## Yersinia pestis Protein-export membrane protein SecD (secD)

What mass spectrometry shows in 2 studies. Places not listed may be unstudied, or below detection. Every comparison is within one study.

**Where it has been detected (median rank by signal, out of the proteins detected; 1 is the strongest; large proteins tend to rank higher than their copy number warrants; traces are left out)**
* cultured cells — #110 of 1600 (1 study)
* flea proventriculus (Yersinia pestis with Xenopsylla cheopis) — #410 of 1300 (1 study)

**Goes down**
* hdfR deletion vs wild type, grown at 21 °C, in Yersinia pestis KIM10+ grown in LB broth at 21 °C to mid-exponential phase: 1.6× (n=5)